Mus musculus Tns1 (Tensin-1) (entries 1 to 183 of 366)

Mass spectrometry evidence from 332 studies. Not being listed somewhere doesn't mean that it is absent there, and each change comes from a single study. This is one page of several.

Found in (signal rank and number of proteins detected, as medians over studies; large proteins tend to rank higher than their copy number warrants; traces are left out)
* cecal submucosal edema; rank 22 of 2100 (1 study)
* glomeruli; rank 92 of 9700 (1 study)
* thoracic aorta; rank 77 of 4400 (2 studies, 68 to 86)
* mesangial cells; rank 69 of 3500 (1 study)
* lung; rank 120 of 5700 (16 studies, middle half 74 to 240)
* aorta; rank 98 of 3600 (5 studies, 79 to 230)
* glomerular endothelial cells; rank 110 of 4000 (1 study)
* kidney glomerulus; rank 210 of 8800 (1 study)
* liver endothelial cells; rank 140 of 4100 (1 study)
* alveolar type 2 cells; rank 140 of 3700 (1 study)
* forebrain; rank 210 of 7600 (1 study)
* liver sinusoidal endothelial cells; rank 190 of 6500 (1 study)
* aortic arch; rank 94 of 1000 (2 studies, 30 to 160)
* pericytes; rank 300 of 5000 (1 study)
* large intestine; rank 370 of 7300 (1 study)
* brain endothelial cells; rank 240 of 3100 (7 studies, 180 to 890)
* superior mesenteric artery; rank 230 of 2400 (1 study)
* heart left ventricle; rank 320 of 3900 (4 studies, 170 to 810)
* stomach; rank 450 of 7700 (3 studies, 400 to 820)
* visceral adipose tissue; rank 410 of 6300 (2 studies, 340 to 480)
* colon; rank 360 of 3900 (9 studies, middle half 290 to 560)
* cardiomyocytes; rank 370 of 3900 (2 studies, 310 to 430)
* subcutaneous adipose tissue; rank 480 of 6200 (2 studies, 450 to 500)
* cerebral microvessels; rank 290 of 2300 (1 study)
* right atrium; rank 460 of 5500 (2 studies, 450 to 460)
* right ventricle; rank 440 of 4800 (4 studies, 230 to 560)
* heart endothelial cells; rank 190 of 820 (1 study)
* carotid artery; rank 110 of 300 (1 study)
* kidney tubules; rank 510 of 6100 (2 studies, 510 to 520)
* epididymal white adipose tissue; rank 540 of 6700 (2 studies, 340 to 740)
* left atrium; rank 500 of 5300 (2 studies, 490 to 520)
* podocytes; rank 510 of 5500 (2 studies, 440 to 590)
* glomerulus; rank 480 of 4200 (3 studies, 450 to 560)
* bEnd.3 cells; rank 580 of 5600 (1 study)
* fibroblasts; rank 700 of 7900 (1 study)
* left ventricle; rank 560 of 4800 (5 studies, 420 to 690)
* kidney cortex; rank 340 of 1800 (1 study)
* skeletal muscle endothelial cells; rank 230 of 810 (1 study)
* gonadal adipose tissue; rank 660 of 6400 (1 study)
* muscle; rank 500 of 3500 (1 study)
* kidney (Mus musculus with Mouse kidney parvovirus); rank 400 of 2100 (1 study)
* distal colon; rank 720 of 6000 (1 study)
* lung neutrophils; rank 580 of 3800 (1 study)
* lung endothelial cells; rank 290 of 900 (1 study)
* cortical astrocytes; rank 820 of 6500 (1 study)
* subcutaneous white adipose tissue; rank 870 of 7100 (2 studies, 710 to 1000)
* adipose tissue; rank 860 of 6500 (1 study)
* nucleus pulposus; rank 720 of 4300 (1 study)
* kidney; rank 740 of 4300 (19 studies, middle half 480 to 830)
* heart; rank 650 of 3400 (27 studies, middle half 420 to 870)
* proximal colon; rank 880 of 5900 (1 study)
* dentate gyrus; rank 820 of 4700 (1 study)
* gonadal white adipocytes; rank 1000 of 7600 (1 study)
* circle of Willis; rank 760 of 4000 (1 study)
* kidney abscess (Mus musculus with Staphylococcus aureus); rank 560 of 2100 (1 study)
* skin fibroblasts; rank 900 of 5400 (1 study)
* heart infarct border zone; rank 680 of 2900 (1 study)
* quadriceps muscle; rank 760 of 3100 (3 studies, 640 to 1000)
* intestine; rank 1200 of 7600 (3 studies, 760 to 1900)
* tendon; rank 720 of 2300 (1 study)
* lung fibroblasts; rank 1300 of 7100 (1 study)
* ovary; rank 1300 of 6900 (2 studies, 690 to 1900)
* brown adipose tissue; rank 890 of 3300 (7 studies, 150 to 1000)
* spleen; rank 1300 of 7500 (7 studies, 250 to 2800)
* mIMCD-3 cells; rank 1100 of 4700 (1 study)
* small intestine; rank 1200 of 6000 (2 studies, 920 to 1500)
* peritoneal mast cells; rank 1100 of 4700 (1 study)
* C2C12 cells; rank 1300 of 6100 (2 studies, 1000 to 1500)
* ileum; rank 1000 of 3800 (2 studies, 870 to 1100)
* cardiac outflow tract; rank 1300 of 6200 (1 study)
* gastrocnemius muscle; rank 1100 of 4100 (3 studies, 720 to 1600)
* TtT/GF cells; rank 770 of 2000 (1 study)
* abscess interface (Mus musculus with Staphylococcus aureus); rank 810 of 2200 (1 study)
* tibialis anterior muscle; rank 900 of 2500 (2 studies, 650 to 1200)
* skeletal muscle; rank 1200 of 3700 (12 studies, middle half 770 to 1400)
* thalamus; rank 1800 of 8800 (1 study)
* type II pneumocytes; rank 810 of 1600 (1 study)
* pancreas; rank 1800 of 7900 (1 study)
* triceps brachii muscle; rank 940 of 2000 (1 study)
* kidney medullary cells; rank 1400 of 4200 (1 study)
* peripheral nerve; rank 1200 of 2900 (1 study)
* ear dermis; rank 950 of 2000 (1 study)
* mammary xenograft tumor (Homo sapiens with Mus musculus); rank 2000 of 8100 (1 study)
* back skin dermis; rank 980 of 1900 (1 study)
* testis; rank 1900 of 6600 (6 studies, 640 to 3200)
* intestinal crypts; rank 1400 of 3800 (2 studies, 1200 to 1700)
* hepatocytes; rank 2000 of 7100 (2 studies, 1700 to 2300)
* rectus femoris muscle; rank 1300 of 2700 (1 study)
* liver; rank 1800 of 5400 (44 studies, middle half 1200 to 2200)
* NIH-3T3 cells; rank 2100 of 6800 (3 studies, 2100 to 3400)
* AML12 cells; rank 1700 of 4100 (1 study)
* C2C12 myotubes; rank 1900 of 5300 (2 studies, 1600 to 2200)
* gastric epithelial cells; rank 1800 of 4400 (1 study)
* pulmonary artery smooth muscle cells; rank 1300 of 2200 (1 study)
* cortex; rank 2400 of 6700 (1 study)
* bone marrow; rank 2700 of 7600 (2 studies, 2300 to 3100)
* 3T3-L1 adipocytes; rank 1700 of 3000 (1 study)
* forepaw; rank 1900 of 3500 (1 study)
* spinal cord; rank 1900 of 3500 (3 studies, 1700 to 2300)
* microglia; rank 2700 of 6700 (6 studies, 1100 to 3600)
* brain; rank 2800 of 6600 (19 studies, middle half 2000 to 3500)
* reticulocytes; rank 1800 of 2700 (1 study)
* spinal cord neural stem cells; rank 2500 of 5400 (1 study)
* astrocytes; rank 2700 of 6200 (1 study)
* femur; rank 2800 of 6200 (1 study)
* skin; rank 1900 of 2700 (3 studies, 880 to 2300)
* cerebral cortex; rank 3000 of 6700 (6 studies, 2600 to 3500)
* prefrontal cortex; rank 2900 of 6200 (3 studies, 2500 to 3100)
* olfactory bulb; rank 2700 of 5200 (2 studies, 2100 to 3300)
* retina; rank 2900 of 6100 (2 studies, 1900 to 3900)
* thymus; rank 3400 of 8000 (1 study)
* forearm bone; rank 3100 of 6400 (1 study)
* striatum; rank 3100 of 6500 (5 studies, 1900 to 4400)
* cultured microglia; rank 3200 of 7000 (1 study)
* hippocampus; rank 3200 of 6600 (14 studies, middle half 2200 to 3500)
* midbrain; rank 2800 of 5100 (1 study)
* hypothalamus; rank 3100 of 6300 (5 studies, 2500 to 4300)
* neuroblastoma tumor; rank 3700 of 8200 (2 studies, 3600 to 3700)
* primary myoblasts; rank 2600 of 4100 (1 study)
* bone marrow-derived macrophages; rank 3200 of 6200 (4 studies, 2000 to 4400)
* cerebellum; rank 3200 of 6000 (5 studies, 1800 to 4200)
* embryonic stem cells; rank 3200 of 5700 (3 studies, 3100 to 3400)
* pelvis; rank 3400 of 6100 (1 study)
* peritoneal exudate cells; rank 3100 of 4700 (1 study)
* CGR8 cells; rank 3600 of 6000 (1 study)
* pancreatic islets; rank 3600 of 5900 (3 studies, 1600 to 3800)
* nucleus accumbens; rank 3400 of 5400 (1 study)
* mast cells; rank 3800 of 6600 (1 study)
* head; rank 3700 of 5800 (1 study)
* ML-1 cells; rank 4100 of 7000 (1 study)
* spinal cord macrophages; rank 4500 of 8400 (1 study)
* preosteoclasts; rank 3700 of 5600 (1 study)
* CD8+ T cells; rank 4400 of 7300 (2 studies, 4400 to 4500)
* splenic red pulp macrophages; rank 4200 of 6400 (1 study)
* bone marrow inflammatory monocytes; rank 4400 of 6700 (1 study)
* muscle stem cells; rank 4600 of 6900 (1 study)
* hematopoietic progenitor cells; rank 4500 of 6600 (1 study)
* T cells; rank 4800 of 7400 (1 study)
* cytotoxic T cells; rank 4600 of 6600 (1 study)
* intestinal epithelial cells; rank 4900 of 7300 (1 study)
* blood progenitor cells; rank 5400 of 8300 (1 study)

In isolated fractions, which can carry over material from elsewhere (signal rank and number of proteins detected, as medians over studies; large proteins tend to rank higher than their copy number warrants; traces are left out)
* lung, nuclear extract; rank 100 of 7400 (1 study)
* lung, soluble fraction; rank 62 of 1900 (1 study)
* urinary bladder, integral membranes; rank 91 of 1800 (1 study)
* lung, insoluble fraction; rank 120 of 2000 (1 study)
* prostate dorsolateral lobe, extracellular matrix; rank 110 of 1200 (1 study)
* lung, integral membranes; rank 160 of 2200 (1 study)
* kidney, nuclear extract; rank 430 of 7200 (1 study)
* lung, extracellular vesicles; rank 330 of 3600 (1 study)
* heart left ventricle, soluble fraction; rank 390 of 3800 (1 study)
* liver, extracellular matrix; rank 350 of 2800 (1 study)
* brown adipose tissue, mitochondria; rank 540 of 4300 (1 study)
* brain microvessels, microvascular fragments; rank 1000 of 9100 (1 study)
* spinal cord, insoluble fraction; rank 760 of 3800 (1 study)
* liver, mitochondria; rank 600 of 2000 (1 study)
* primary myoblasts, cytoplasm; rank 830 of 3800 (1 study)
* liver, nuclear extract; rank 1100 of 6500 (1 study)
* tail tendon, soluble fraction; rank 740 of 2600 (1 study)
* C2C12 cells, nucleus; rank 1100 of 5800 (1 study)
* early differentiated embryonic stem cells, chromatin; rank 980 of 4200 (1 study)
* gonadal white adipocytes, culture medium; rank 1400 of 6900 (1 study)
* C2C12 cells, cytoplasm; rank 1400 of 6900 (1 study)
* small intestinal epithelial cells, cytosol; rank 1400 of 4900 (1 study)

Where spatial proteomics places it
* plasma membrane; liver

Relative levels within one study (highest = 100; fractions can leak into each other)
* mesangial cells 100, glomerular endothelial cells 47, podocytes 14
* kidney 100, liver 33, brain 28
* cultured microglia 100, microglia 86, BV-2 cells 7
* kidney 100, brain 48, liver 40
* lung 100, stomach 48, large intestine 47, gonadal adipose tissue 30, down to brain 5

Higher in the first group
* trametinib plus nintedanib (3 days) vs untreated, in secreted proteins in concentrated culture supernatant of mouse 9091 pancreatic cancer cells: 2.2× (n=3)
* trametinib plus nintedanib (7 days) vs untreated, in secreted proteins in concentrated culture supernatant of mouse 9091 pancreatic cancer cells: 2.9× (n=3)
* 5 uM corticosterone (24 h) vs medium control, in mouse brain endothelial bEnd.3 cells: 1.7× (n=5)
* mTOR inhibitor (5 days) vs normal E4.5, in single pre-implantation mouse embryos: 1.6× (n=4)
* Compound 27 Elovl1 inhibitor (5 days) vs vehicle, in cytoplasmic fraction of bone marrow cells from INR leukemic mice co-cultured with bone marrow endothelial cells: 2.4× (n=3)
* LPS plus dexamethasone vs LPS alone (24 h), in bone marrow-derived macrophages differentiated in vitro with M-CSF from C57BL/6J mice: 4.8× (n=4)
* 4 weeks vs 1 week of age, in brain of C57BL/6J mice: 1.5× (n=9)
* CD3/CD28 stimulation for 48 h vs not stimulated, Foxk1 knockout, in CD8+ T cells from wild-type mice: 4.2× (n=4)
* C. rodentium-attached vs non-attached cells, wild-type infection at 6 dpi, in EpCAM+ colonic epithelial cells sorted from distal colon of C57BL/6 mice: 4.3× (n=3)
* C. rodentium-attached vs non-attached cells, CRM12 infection at 6 dpi, in EpCAM+ colonic epithelial cells sorted from distal colon of C57BL/6 mice: 3.5× (n=3)
* 4 weeks vs 1 week of age, in kidney of C57BL/6J mice: 2× (n=10)
* ethanol vs untreated, in wild-type cells, in mouse kidney medullary (KM) cells: 1.6× (n=3)
* hepatocyte Atg7 knockout with p62 S351A vs control, in cytoplasmic fraction of livers from 3-month-old C57BL/6 mice: 1.9×
* beta-cell Vps41 knockout vs floxed control, in pancreatic islets of female mice: 2.3× (n=3)